## Arabidopsis thaliana T16O11.15 (At3g08910) [Q9SR91]

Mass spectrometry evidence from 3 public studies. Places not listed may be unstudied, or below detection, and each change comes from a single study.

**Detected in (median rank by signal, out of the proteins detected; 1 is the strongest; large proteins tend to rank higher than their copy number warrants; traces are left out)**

- mature pollen — rank 950 of 3700 (1 study)
- whole plant — rank 5300 of 10000 (1 study)
- seed — rank 5100 of 7800 (1 study)